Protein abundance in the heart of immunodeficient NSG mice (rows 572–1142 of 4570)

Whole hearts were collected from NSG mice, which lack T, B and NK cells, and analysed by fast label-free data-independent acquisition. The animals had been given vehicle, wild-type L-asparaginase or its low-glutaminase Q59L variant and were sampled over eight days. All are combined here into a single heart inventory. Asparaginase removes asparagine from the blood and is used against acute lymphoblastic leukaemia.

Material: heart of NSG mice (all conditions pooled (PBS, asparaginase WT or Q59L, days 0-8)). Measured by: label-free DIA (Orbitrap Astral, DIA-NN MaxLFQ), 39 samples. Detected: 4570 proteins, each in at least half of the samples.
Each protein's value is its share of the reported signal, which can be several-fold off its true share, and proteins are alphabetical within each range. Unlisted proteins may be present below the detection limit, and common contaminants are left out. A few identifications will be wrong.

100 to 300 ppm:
• Aamdc, Mth938 domain-containing protein
• Abhd10, Palmitoyl-protein thioesterase ABHD10, mitochondrial
• Abhd11, sn-1-specific diacylglycerol lipase ABHD11
• Acaa1a, 3-ketoacyl-CoA thiolase A, peroxisomal
• Acad8, Isobutyryl-CoA dehydrogenase, mitochondrial
• Acad9, Complex I assembly factor ACAD9, mitochondrial
• Acadsb, Short/branched chain specific acyl-CoA dehydrogenase, mitochondrial
• Aco1, Cytoplasmic aconitate hydratase
• Acot7, Cytosolic acyl coenzyme A thioester hydrolase
• Acox1, Peroxisomal acyl-coenzyme A oxidase 1
• Actn1, Alpha-actinin-1
• Actr2, Actin-related protein 2
• Actr3, Actin-related protein 3
• Acy3, N-acyl-aromatic-L-amino acid amidohydrolase (carboxylate-forming)
• Adh1, Alcohol dehydrogenase 1
• Adprhl1, Inactive ADP-ribosyltransferase ARH2
• Afg2a, ATPase family gene 2 protein homolog A
• Afg3l2, Mitochondrial inner membrane m-AAA protease component AFG3L2
• Ahsg, Alpha-2-HS-glycoprotein
• Akr1a1, Aldo-keto reductase family 1 member A1
• Aldh1a1, Aldehyde dehydrogenase 1A1
• Anp32a, Acidic leucine-rich nuclear phosphoprotein 32 family member A
• Anxa11, Annexin A11
• Anxa7, Annexin A7
• Apcs, Serum amyloid P-component
• Apeh, Acylamino-acid-releasing enzyme
• Apip, Methylthioribulose-1-phosphate dehydratase
• Apoh, Beta-2-glycoprotein 1
• Arpc2, Actin-related protein 2/3 complex subunit 2
• Asrgl1, Isoaspartyl peptidase/L-asparaginase
• Atic, Bifunctional purine biosynthesis protein ATIC
• Atp5if1, ATPase inhibitor, mitochondrial
• Azgp1, Zinc-alpha-2-glycoprotein
• Bcam, Basal cell adhesion molecule
• Bpgm, Bisphosphoglycerate mutase
• C1qtnf9, Complement C1q and tumor necrosis factor-related protein 9
• Cald1, Caldesmon 1
• Calu, Calumenin
• Camk2d, Calcium/calmodulin-dependent protein kinase type II subunit delta
• Cbr4, 3-oxoacyl-[acyl-carrier-protein] reductase
• Cct2, T-complex protein 1 subunit beta
• Cdh13, Cadherin-13
• Cdh2, Cadherin-2
• Cfh, Complement factor H
• Clic1, Chloride intracellular channel protein 1
• Clic4, Chloride intracellular channel protein 4
• Clip1, CAP-Gly domain-containing linker protein 1
• Cltc, Clathrin heavy chain 1
• Clu, Clusterin
• Cmpk1, UMP-CMP kinase
• Coa3, Cytochrome c oxidase assembly factor 3 homolog, mitochondrial
• Col6a1, Collagen alpha-1(VI) chain
• Comt, Catechol O-methyltransferase
• Coq10a, Coenzyme Q-binding protein COQ10 homolog B, mitochondrial
• Coq6, Ubiquinone biosynthesis monooxygenase COQ6, mitochondrial
• Ctnna1, Catenin alpha-1
• Cttn, Src substrate cortactin
• Cyb5r3, NADH-cytochrome b5 reductase 3
• D2hgdh, D-2-hydroxyglutarate dehydrogenase, mitochondrial
• Dctn2, Dynactin subunit 2
• Ddb1, DNA damage-binding protein 1
• Ddx3y, ATP-dependent RNA helicase DDX3Y
• Dglucy, D-glutamate cyclase, mitochondrial
• Dguok, Deoxyguanosine kinase, mitochondrial
• Dmd, Dystrophin
• Dnaja2, DnaJ homolog subfamily A member 2
• Dpt, Dermatopontin
• Dsp, Desmoplakin
• Dync1i2, Cytoplasmic dynein 1 intermediate chain 2
• Echdc3, Enoyl-CoA hydratase domain-containing protein 3, mitochondrial
• Eef1b, Elongation factor 1-beta
• Ehd2, EH domain-containing protein 2
• Ehd4, EH domain-containing protein 4
• Eif3j1/Eif3j2, Eukaryotic translation initiation factor 3 subunit J-A
• Eif4a2, Eukaryotic initiation factor 4A-II
• Eif4b, Eukaryotic translation initiation factor 4B
• Eif5a, Eukaryotic translation initiation factor 5A-1
• Elob, Elongin-B
• Eml2, Echinoderm microtubule-associated protein-like 2
• Erh, Enhancer of rudimentary homolog
• Etfrf1, Electron transfer flavoprotein regulatory factor 1
• Ewsr1, RNA-binding protein EWS
• Exoc2, Exocyst complex component 2
• F13a1, Coagulation factor XIII A chain
• F2, Prothrombin
• Fahd2a, Oxaloacetate tautomerase Fahd2a, mitochondrial
• Fau, Ubiquitin-like FUBI-ribosomal protein eS30 fusion protein
• Fbln5, Fibulin-5
• Fetub, Fetuin-B
• Fis1, Mitochondrial fission 1 protein
• Fkbp4, Peptidyl-prolyl cis-trans isomerase FKBP4
• Flna, Filamin-A
• Fn3k, Fructosamine-3-kinase
• Fus, RNA-binding protein FUS
• Fxr1, RNA-binding protein FXR1
• Gbe1, 1,4-alpha-glucan-branching enzyme
• Gda, Guanine deaminase
• Gfm1, Elongation factor G, mitochondrial
• Ggct, Gamma-glutamylcyclotransferase
• Glrx, Glutaredoxin-1
• Gmpr, GMP reductase 1
• Gnas, Guanine nucleotide-binding protein G(s) subunit alpha isoforms XLas
• Gpt, Alanine aminotransferase 1
• Gpx4, Phospholipid hydroperoxide glutathione peroxidase GPX4
• Grb2, Growth factor receptor-bound protein 2
• Gsta4, Glutathione S-transferase A4
• Gstm7, Glutathione S-transferase Mu 7
• Gstz1, Maleylacetoacetate isomerase
• H1-5, Histone H1.5
• H3-5/H3c1/H3c2/…, Histone H3.3C
• Hdhd5, Haloacid dehalogenase-like hydrolase domain-containing 5
• Hk2, Hexokinase-2
• Hkdc1, Hexokinase HKDC1
• Hmgcl, Hydroxymethylglutaryl-CoA lyase, mitochondrial
• Hnrnpc, Heterogeneous nuclear ribonucleoproteins C1/C2
• Hnrnph1, Heterogeneous nuclear ribonucleoprotein H
• Hnrnpm, Heterogeneous nuclear ribonucleoprotein M
• Hnrnpu, Heterogeneous nuclear ribonucleoprotein U
• Hrg, Histidine-rich glycoprotein
• Hscb, Iron-sulfur cluster co-chaperone protein HscB
• Hsp90aa1, Heat shock protein HSP 90-alpha
• Htra2, Serine protease HTRA2, mitochondrial
• Icoslg, ICOS ligand
• Iscu, Iron-sulfur cluster assembly enzyme ISCU
• Isg15, Ubiquitin-like protein ISG15
• Isoc2a, Isochorismatase domain-containing protein 2A
• Itih4, Inter alpha-trypsin inhibitor, heavy chain 4
• Klc4, Kinesin light chain 4
• Kyat1, Kynurenine--oxoglutarate transaminase 1
• Lamb2, Laminin subunit beta-2
• Lars2, Probable leucine--tRNA ligase, mitochondrial
• Lcp1, Plastin-2
• Lgals1, Galectin-1
• Limch1, LIM and calponin homology domains-containing protein 1
• Lin7c, Protein lin-7 homolog C
• Lman2, Vesicular integral-membrane protein VIP36
• Lmnb1, Lamin-B1
• Lmo7, LIM domain only 7
• Lmod2, Leiomodin-2
• Lpl, Lipoprotein lipase
• Lta4h, Leukotriene A-4 hydrolase
• Lypla1, Acyl-protein thioesterase 1
• Maob, Amine oxidase [flavin-containing] B
• Mapt, Microtubule-associated protein tau
• Marcks, Myristoylated alanine-rich C-kinase substrate
• Mcee, Methylmalonyl-CoA epimerase, mitochondrial
• Mdp1, Magnesium-dependent phosphatase 1
• Me1, NADP-dependent malic enzyme
• Mlip, Muscular LMNA-interacting protein
• Mlycd, Malonyl-CoA decarboxylase, mitochondrial
• Mocs3, Adenylyltransferase and sulfurtransferase MOCS3
• Mpc2, Mitochondrial pyruvate carrier 2
• Mpst, 3-mercaptopyruvate sulfurtransferase
• Mtch2, Mitochondrial carrier homolog 2
• Mvp, Major vault protein
• Myl12b, Myosin regulatory light chain 12B
• Myl7, Myosin regulatory light chain 2, atrial isoform
• Myo19, Unconventional myosin-XIX
• Nap1l4, Nucleosome assembly protein 1-like 4
• Naxd, ATP-dependent (S)-NAD(P)H-hydrate dehydratase
• Ncbp2as2, Ncbp2 antisense 2 (head to head)
• Ndufaf3, NADH dehydrogenase [ubiquinone] 1 alpha subcomplex assembly factor 3
• Nit2, Omega-amidase NIT2
• Npepps, Puromycin-sensitive aminopeptidase
• Nqo1, NAD(P)H dehydrogenase [quinone] 1
• Nsfl1c, NSFL1 cofactor p47
• Nucb1, Nucleobindin-1
• Nudc, Nuclear migration protein nudC
• Ogn, Mimecan
• Ola1, Obg-like ATPase 1
• Opa1, Dynamin-like GTPase OPA1, mitochondrial
• Oplah, 5-oxoprolinase
• Oxld1, Oxidoreductase-like domain-containing protein 1
• Pa2g4, Proliferation-associated protein 2G4
• Pabpc4, Polyadenylate-binding protein
• Pacsin3, Protein kinase C and casein kinase II substrate protein 3
• Pafah1b1, Platelet-activating factor acetylhydrolase IB subunit beta
• Palld, Palladin
• Park7, Parkinson disease protein 7 homolog
• Pcbp1, Poly(rC)-binding protein 1
• Pcmt1, Protein-L-isoaspartate(D-aspartate) O-methyltransferase
• Pcp4l1, Purkinje cell protein 4-like protein 1
• Pdcd5, Programmed cell death protein 5
• Pdlim4, PDZ and LIM domain protein 4
• Pea15, Astrocytic phosphoprotein PEA-15
• Pfn2, Profilin-2
• Pkp2, Plakophilin-2
• Plec, Plectin
• Plg, Plasminogen
• Plin3, Perilipin-3
• Pmpca, Mitochondrial-processing peptidase subunit alpha
• Pnp, Purine nucleoside phosphorylase
• Pnpo, Pyridoxine-5'-phosphate oxidase
• Ppa1, Inorganic pyrophosphatase
• Ppm1b, Protein phosphatase 1B
• Ppp1r12b, Protein phosphatase 1 regulatory subunit 12B
• Prkar2a, cAMP-dependent protein kinase type II-alpha regulatory subunit
• Psma1, Proteasome subunit alpha type-1
• Psma2, Proteasome subunit alpha type-2
• Psmb4, Proteasome subunit beta type-4
• Psmc3, 26S proteasome regulatory subunit 6A
• Psmc4, 26S proteasome regulatory subunit 6B
• Rab11b, Ras-related protein Rab-11B
• Rabif, Guanine nucleotide exchange factor MSS4
• Rbm3, RNA-binding protein 3
• Rbm38, RNA-binding protein 38
• Rbpms, RNA-binding protein with multiple splicing
• Rdx, Radixin
• Rmdn1, Regulator of microtubule dynamics protein 1
• Rnh1, Ribonuclease inhibitor
• Rpl10a, Large ribosomal subunit protein uL1
• Rpl12, Large ribosomal subunit protein uL11
• Rpl21, Large ribosomal subunit protein eL21
• Rpl24, Large ribosomal subunit protein eL24
• Rpl26, Large ribosomal subunit protein uL24
• Rpl27, Large ribosomal subunit protein eL27
• Rpl28, Large ribosomal subunit protein eL28
• Rpl35, Large ribosomal subunit protein uL29
• Rpl35a, Large ribosomal subunit protein eL33
• Rpl36, Large ribosomal subunit protein eL36
• Rpl38, Large ribosomal subunit protein eL38
• Rpl5, Large ribosomal subunit protein uL18
• Rpl7, Large ribosomal subunit protein uL30
• Rpl8, Large ribosomal subunit protein uL2
• Rpl9, Large ribosomal subunit protein uL6
• Rps19, Small ribosomal subunit protein eS19
• Rps6, Small ribosomal subunit protein eS6
• Rps7, Small ribosomal subunit protein eS7
• Rsu1, Ras suppressor protein 1
• Rtl1, Retrotransposon-like protein 1
• Rtn4ip1, NAD(P)H oxidoreductase RTN4IP1, mitochondrial
• Ryr2, Ryanodine receptor 2
• Sar1b, Small COPII coat GTPase SAR1B
• Sars1, Serine--tRNA ligase, cytoplasmic
• Sdcbp, Syntenin-1
• Sdhc, Succinate dehydrogenase cytochrome b560 subunit, mitochondrial
• Serbp1, SERPINE1 mRNA-binding protein 1
• Serpina1d, Alpha-1-antitrypsin 1-4
• Serpinb6b, NK13
• Serpinc1, Antithrombin-III
• Serpinh1, Serpin H1
• Set, Protein SET
• Sfpq, Splicing factor, proline- and glutamine-rich
• Sgca, Alpha-sarcoglycan
• Sh3bgr, SH3 domain-binding glutamic acid-rich protein
• Sh3bgrl, Adapter Sh3bgrl
• Sirt5, NAD-dependent protein deacylase sirtuin-5, mitochondrial
• Skp1, S-phase kinase-associated protein 1
• Slc16a1, Monocarboxylate transporter 1
• Slc25a20, Mitochondrial carnitine/acylcarnitine carrier protein
• Slc25a42, Mitochondrial coenzyme A transporter SLC25A42
• Smpd2, Sphingomyelin phosphodiesterase 2
• Smpx, Small muscular protein
• Snrpd3, Small nuclear ribonucleoprotein Sm D3
• Sumo2, Small ubiquitin-related modifier 2
• Syncrip, Heterogeneous nuclear ribonucleoprotein Q
• Synpo2, Synaptopodin-2
• Taco1, Translational activator of cytochrome c oxidase 1
• Tango2, Transport and Golgi organization 2 homolog
• Tbcb, Tubulin-folding cofactor B
• Tfam, Transcription factor A, mitochondrial
• Tha1, L-threonine aldolase
• Tln1, Talin-1
• Tln2, Talin-2
• Tmem126a, Transmembrane protein 126A
• Tmem62, Transmembrane protein 62
• Tmem65, Transmembrane protein 65
• Tns1, Tensin-1
• Tpm4, Tropomyosin alpha-4 chain
• Tpp1, Tripeptidyl-peptidase 1
• Trap1, Heat shock protein 75 kDa, mitochondrial
• Tsc22d4, TSC22 domain family protein 4
• Tst, Thiosulfate sulfurtransferase
• Ttc38, Tetratricopeptide repeat protein 38
• Tuba8, Tubulin alpha-8 chain
• Txlnb, Beta-taxilin
• Txn2, Thioredoxin, mitochondrial
• Uchl3, Ubiquitin carboxyl-terminal hydrolase isozyme L3
• Usp5, Ubiquitin carboxyl-terminal hydrolase 5
• Vwa8, von Willebrand factor A domain-containing protein 8
• Xdh, Xanthine dehydrogenase/oxidase
• Xirp1, Xin actin-binding repeat-containing protein 1
• Zyx, Zyxin

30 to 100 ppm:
• Aars1, Alanine--tRNA ligase, cytoplasmic
• Abat, 4-aminobutyrate aminotransferase, mitochondrial
• Acad11, Acyl-CoA dehydrogenase family member 11
• Actr1a, Alpha-centractin
• Acy1, Aminoacylase-1
• Acyp1, Acylphosphatase-1
• Adhfe1, Hydroxyacid-oxoacid transhydrogenase, mitochondrial
• Adsl, Adenylosuccinate lyase
• Afg2b, ATPase family gene 2 protein homolog B
• Ahsp, Alpha-hemoglobin-stabilizing protein
• Aimp1, Aminoacyl tRNA synthase complex-interacting multifunctional protein 1
• Ak4, Adenylate kinase 4, mitochondrial
• Akr1b7, Aldo-keto reductase family 1 member B7
• Akr7a2, Aflatoxin B1 aldehyde reductase member 2
• Aldh1b1, Aldehyde dehydrogenase X, mitochondrial
• Aldh7a1, Alpha-aminoadipic semialdehyde dehydrogenase
• Aldh9a1, 4-trimethylaminobutyraldehyde dehydrogenase
• Aldob, Fructose-bisphosphate aldolase B
• Amacr, Alpha-methylacyl-CoA racemase
• Anxa4, Annexin A4
• Ap1b1, AP-1 complex subunit beta-1
• Apobec2, C->U-editing enzyme APOBEC-2
• Apoc1, Apolipoprotein C-I
• Apoe, Apolipoprotein E
• Aprt, Adenine phosphoribosyltransferase
• Arpc3, Actin-related protein 2/3 complex subunit 3
• Arpc5l, Actin-related protein 2/3 complex subunit 5-like protein
• Atad1, Outer mitochondrial transmembrane helix translocase
• Atad3a, ATPase family AAA domain-containing protein 3A
• Atp1a2, Sodium/potassium-transporting ATPase subunit alpha-2
• Bag2, BAG family molecular chaperone regulator 2
• Bckdhb, 2-oxoisovalerate dehydrogenase subunit beta, mitochondrial
• Bcl2l13, Bcl-2-like protein 13
• Bgn, Biglycan
• Blmh, Bleomycin hydrolase
• Bola1, BolA-like protein 1
• Cacna2d1, Voltage-dependent calcium channel subunit alpha-2/delta-1
• Camk1, Calcium/calmodulin-dependent protein kinase type 1
• Canx, Calnexin
• Cap2, Adenylyl cyclase-associated protein 2
• Capns1, Calpain small subunit 1
• Caprin1, Caprin-1
• Capza1, F-actin-capping protein subunit alpha-1
• Carhsp1, Calcium-regulated heat stable protein 1
• Cars2, Probable cysteine--tRNA ligase, mitochondrial
• Cct3, T-complex protein 1 subunit gamma
• Cct6a, T-complex protein 1 subunit zeta
• Cdc42, Cell division control protein 42 homolog
• Ces1b, Carboxylic ester hydrolase
• Cfb, Complement factor B
• Chmp4b, Charged multivesicular body protein 4b
• Clpp, ATP-dependent Clp protease proteolytic subunit, mitochondrial
• Clta, Clathrin light chain A
• Cltb, Clathrin light chain B
• Coa7, Cytochrome c oxidase assembly factor 7
• Col4a1, Collagen alpha-1(IV) chain
• Cops7a, COP9 signalosome complex subunit 7a
• Coq5, 2-methoxy-6-polyprenyl-1,4-benzoquinol methylase, mitochondrial
• Cox6a2, Cytochrome c oxidase subunit 6A2, mitochondrial
• Cpne3, Copine-3
• Cpox, Oxygen-dependent coproporphyrinogen-III oxidase, mitochondrial
• Creg1, Protein CREG1
• Crk, Adapter molecule crk
• Crkl, Crk-like protein
• Csl, Citrate synthase
• Csrp1, Cysteine and glycine-rich protein 1
• Ctnnal1, Alpha-catulin
• Ctnnb1, Catenin beta-1
• Czib, CXXC motif containing zinc binding protein
• Dag1, Dystroglycan 1
• Dap3, Small ribosomal subunit protein mS29
• Dars1, Aspartate--tRNA ligase, cytoplasmic
• Ddah2, Putative hydrolase DDAH2
• Ddx17, Probable ATP-dependent RNA helicase DDX17
• Dhdh, Trans-1,2-dihydrobenzene-1,2-diol dehydrogenase
• Dhrs11, Dehydrogenase/reductase SDR family member 11
• Dnaja4, DnaJ homolog subfamily A member 4
• Dnajb4, DnaJ homolog subfamily B member 4
• Dnajc3, DnaJ homolog subfamily C member 3
• Dpysl3, Dihydropyrimidinase-related protein 3
• Dtna, Dystrobrevin alpha
• Dynlrb1, Dynein light chain roadblock-type 1
• Ecsit, Evolutionarily conserved signaling intermediate in Toll pathway, mitochondrial
• Eef1g, Elongation factor 1-gamma
• Efhd2, EF-hand domain-containing protein D2
• Eif1, Eukaryotic translation initiation factor 1
• Eif2s1, Eukaryotic translation initiation factor 2 subunit 1
• Eif2s2, Eukaryotic translation initiation factor 2 subunit 2
• Eif3b, Eukaryotic translation initiation factor 3 subunit B
• Eif4e, Eukaryotic translation initiation factor 4E
• Eif4h, Eukaryotic translation initiation factor 4H
• Eif5, Eukaryotic translation initiation factor 5
• Ensa, Alpha-endosulfine
• Epb41, Protein 4.1
• Epg5, Ectopic P granules protein 5 homolog
• Erp29, Endoplasmic reticulum resident protein 29
• Ezr, Ezrin
• Fam162a, Protein FAM162A
• Farsb, Phenylalanine--tRNA ligase beta subunit
• Fbp2, Fructose-1,6-bisphosphatase isozyme 2
• Fech, Ferrochelatase, mitochondrial
• Fhl2, Four and a half LIM domains protein 2
• Flnb, Filamin-B
• Fn1, Fibronectin
• Fn3krp, Ketosamine-3-kinase
• Fscn1, Fascin
• Fth1, Ferritin heavy chain
• Fubp1, Far upstream element-binding protein 1
• Fxn, Frataxin, mitochondrial
• Ghitm, Growth hormone-inducible transmembrane protein
• Gid8, Glucose-induced degradation protein 8 homolog
• Gja1, Gap junction alpha-1 protein
• Gnpat, Dihydroxyacetone phosphate acyltransferase
• Gnpda1, Glucosamine-6-phosphate deaminase 1
• Gpd1, Glycerol-3-phosphate dehydrogenase [NAD(+)], cytoplasmic
• Gpd1l, Glycerol-3-phosphate dehydrogenase 1-like protein
• Gsr, Glutathione reductase, mitochondrial
• Gyg1, Glycogenin-1
• H2-Q10, H-2 class I histocompatibility antigen, Q10 alpha chain
• Hagh, Hydroxyacylglutathione hydrolase, mitochondrial
• Hars1, Histidine--tRNA ligase, cytoplasmic
• Hcfc2, Host cell factor 2
• Hdgf, Hepatoma-derived growth factor
• Hdgfl3, Hepatoma-derived growth factor-related protein 3
• Hdlbp, Vigilin
• Hmcn2, Hemicentin-2
• Hnrnpf, Heterogeneous nuclear ribonucleoprotein F
• Hnrnpl, Heterogeneous nuclear ribonucleoprotein L
• Hp, Haptoglobin
• Hp1bp3, Heterochromatin protein 1-binding protein 3
• Hprt1, Hypoxanthine-guanine phosphoribosyltransferase
• Hspa4l, Heat shock 70 kDa protein 4L
• Iba57, Iron-sulfur cluster assembly factor IBA57, mitochondrial
• Ilk, Scaffold protein ILK
• Impa1, Inositol monophosphatase 1
• Itga7, Integrin alpha-7
• Itgb1, Integrin beta-1
• Itih1, Inter-alpha-trypsin inhibitor heavy chain H1
• Itih3, Inter-alpha-trypsin inhibitor heavy chain H3
• Kars1, Lysine--tRNA ligase
• Khsrp, Far upstream element-binding protein 2
• Kmt2d, Histone-lysine N-methyltransferase 2D
• Kmt2e, Inactive histone-lysine N-methyltransferase 2E
• L2hgdh, L-2-hydroxyglutarate dehydrogenase, mitochondrial
• Lama4, Laminin subunit alpha-4
• Lancl1, Glutathione S-transferase LANCL1
• Lmnb2, Lamin-B2
• Lpo, Lactoperoxidase
• Lrpprc, Leucine-rich PPR motif-containing protein, mitochondrial
• Macroh2a1, Core histone macro-H2A.1
• Mat2a, S-adenosylmethionine synthase isoform type-2
• Mcts1, Malignant T-cell-amplified sequence 1
• Mgst3, Glutathione S-transferase 3, mitochondrial
• Mrpl15, Large ribosomal subunit protein uL15m
• Mrpl21, Large ribosomal subunit protein bL21m
• Mrpl24, Large ribosomal subunit protein uL24m
• Mrpl50, Large ribosomal subunit protein mL50
• Mrrf, Ribosome-recycling factor, mitochondrial
• Msi2, RNA-binding protein Musashi homolog 2
• Mtap, S-methyl-5'-thioadenosine phosphorylase
• Mtnd5, NADH-ubiquinone oxidoreductase chain 5
• Mtres1, Mitochondrial transcription rescue factor 1
• Mtx1, Metaxin-1
• Mycbp, c-Myc-binding protein
• Myh9, Myosin-9
• Myo1c, Unconventional myosin-Ic
• Nadk2, NAD kinase 2, mitochondrial
• Nans, N-acetylneuraminate-9-phosphate synthase
• Nap1l1, Nucleosome assembly protein 1-like 1
• Napa, Alpha-soluble NSF attachment protein
• Nceh1, Neutral cholesterol ester hydrolase 1
• Ndufaf2, NADH dehydrogenase [ubiquinone] 1 alpha subcomplex assembly factor 2
• Ndufaf4, NADH dehydrogenase [ubiquinone] 1 alpha subcomplex assembly factor 4
• Ndufb1, NADH dehydrogenase [ubiquinone] 1 beta subcomplex subunit 1
• Neb, Nebulin
• Nherf2, Na(+)/H(+) exchange regulatory cofactor NHE-RF2
• Npepl1, Probable aminopeptidase NPEPL1
• Npy, Pro-neuropeptide Y
• Nqo2, Ribosyldihydronicotinamide dehydrogenase [quinone]
• Nudt3, Diphosphoinositol polyphosphate phosphohydrolase 1
• Nudt8, Mitochondrial coenzyme A diphosphatase NUDT8
• Obscn, Obscurin
• Ociad1, OCIA domain-containing protein 1
• Oxr1, Oxidation resistance protein 1
• Oxsm, 3-oxoacyl-[acyl-carrier-protein] synthase, mitochondrial
• P4htm, Transmembrane prolyl 4-hydroxylase
• Pafah1b2, Platelet-activating factor acetylhydrolase IB subunit alpha2
• Pakap, PALM2-AKAP2 fusion protein
• Palmd, Palmdelphin
• Pc, Pyruvate carboxylase, mitochondrial
• Pcbd2, Pterin-4-alpha-carbinolamine dehydratase 2
• Pcbp2, Poly(rC)-binding protein 2
• Pdia4, Protein disulfide-isomerase A4
• Pdk2, [Pyruvate dehydrogenase (acetyl-transferring)] kinase isozyme 2, mitochondrial
• Pdpr, Pyruvate dehydrogenase phosphatase regulatory subunit, mitochondrial
• Pex19, Peroxisomal biogenesis factor 19
• Pfdn1, Prefoldin subunit 1
• Pfkl, ATP-dependent 6-phosphofructokinase, liver type
• Phpt1, 14 kDa phosphohistidine phosphatase
• Pmm2, Phosphomannomutase 2
• Ppid, Peptidyl-prolyl cis-trans isomerase D
• Ppp1ca, Serine/threonine-protein phosphatase PP1-alpha catalytic subunit
• Ppp1r7, Protein phosphatase 1 regulatory subunit 7
• Ppp3ca, Protein phosphatase 3 catalytic subunit alpha
• Prelp, Prolargin
• Prep, Prolyl endopeptidase
• Prkaca, cAMP-dependent protein kinase catalytic subunit alpha
• Prkar1a, cAMP-dependent protein kinase type I-alpha regulatory subunit
• Psmb3, Proteasome subunit beta type-3
• Psmc2, 26S proteasome regulatory subunit 7
• Psmc5, 26S proteasome regulatory subunit 8
• Psmd14, 26S proteasome non-ATPase regulatory subunit 14
• Psmd2, 26S proteasome non-ATPase regulatory subunit 2
• Psmd7, 26S proteasome non-ATPase regulatory subunit 7
• Psmd9, 26S proteasome non-ATPase regulatory subunit 9
• Ptges2, Prostaglandin E synthase 2
• Ptgr3, Prostaglandin reductase-3
• Ptpa, Serine/threonine-protein phosphatase 2A activator
• Ptpn11, Tyrosine-protein phosphatase non-receptor type 11
• QNG1, Queuosine 5'-phosphate N-glycosylase/hydrolase
• Rab33b, Ras-related protein Rab-33B
• Rab5a, Ras-related protein Rab-5A
• Rab5b, Ras-related protein Rab-5B
• Rab6a, Ras-related protein Rab-6A
• Rab7a, Ras-related protein Rab-7a
• Rad23a, UV excision repair protein RAD23 homolog A
• Ranbp1, Ran-specific GTPase-activating protein
• Rap1b, Ras-related protein Rap-1b
• Rbbp9, Serine hydrolase RBBP9
• Rcsd1, CapZ-interacting protein
• Rnf114, E3 ubiquitin-protein ligase RNF114
• Rpl10, Large ribosomal subunit protein uL16
• Rpl23, Large ribosomal subunit protein uL14
• Rpl30, Large ribosomal subunit protein eL30
• Rplp0, Large ribosomal subunit protein uL10
• Rtn4, Reticulon-4
• Sacm1l, Phosphatidylinositol-3-phosphatase SAC1
• Sco1, Protein SCO1 homolog, mitochondrial
• Scrn3, Secernin-3
• Septin7, Septin-7
• Serping1, Plasma protease C1 inhibitor
• Sgcb, Beta-sarcoglycan
• Sgcd, Delta-sarcoglycan
• Sgcg, Gamma-sarcoglycan
• Sgta, Small glutamine-rich tetratricopeptide repeat-containing protein alpha
• Sh3bgrl3, SH3 domain-binding glutamic acid-rich-like protein 3
• Shmt2, Serine hydroxymethyltransferase, mitochondrial
• Slc2a4, Solute carrier family 2, facilitated glucose transporter member 4
• Slc4a1, Band 3 anion transport protein
• Slmap, Sarcolemmal membrane-associated protein
• Snrnp70, U1 small nuclear ribonucleoprotein 70 kDa
• Snrpc, U1 small nuclear ribonucleoprotein C
• Snrpd2, Small nuclear ribonucleoprotein Sm D2
• Snrpe, Small nuclear ribonucleoprotein E
• Snta1, Alpha-1-syntrophin
• Sord, Sorbitol dehydrogenase
• Spryd4, SPRY domain-containing protein 4
• Spta1, Spectrin alpha chain, erythrocytic 1
• Sptb, Spectrin beta chain, erythrocytic
• Sqor, Sulfide:quinone oxidoreductase, mitochondrial
• Srsf1, Serine/arginine-rich splicing factor 1
• Srsf3, Serine/arginine-rich splicing factor 3
• Srsf6, Serine/arginine-rich splicing factor 6
• Srsf7, Serine/arginine-rich splicing factor 7
• Stoml2, Stomatin-like protein 2, mitochondrial
• Sumo1, Small ubiquitin-related modifier 1
• Suox, Sulfite oxidase, mitochondrial
• Synpo2l, Synaptopodin 2-like protein
• Tcp1, T-complex protein 1 subunit alpha
• Tf, Serotransferrin
• Tfg, TFG protein
• Timm10, Mitochondrial import inner membrane translocase subunit Tim10
• Timm21, Mitochondrial import inner membrane translocase subunit Tim21
• Timm44, Mitochondrial import inner membrane translocase subunit TIM44
• Tkt, Transketolase
• Tmx2, Thioredoxin-related transmembrane protein 2
• Tollip, Toll-interacting protein
• Tom1l2, TOM1-like protein 2
• Tomm40, Mitochondrial import receptor subunit TOM40 homolog
• Tpd52l2, Tumor protein D54
• Tpm3-rs7, Tropomyosin 3, related sequence 7
• Tpp2, Tripeptidyl-peptidase 2
• Trim28, Transcription intermediary factor 1-beta
• Tubb5, Tubulin beta-5 chain
• Ube2k, Ubiquitin-conjugating enzyme E2 K
• Vps29, Vacuolar protein sorting-associated protein 29
• Wipi1, WD repeat domain phosphoinositide-interacting protein 1
• Xpnpep1, Xaa-Pro aminopeptidase 1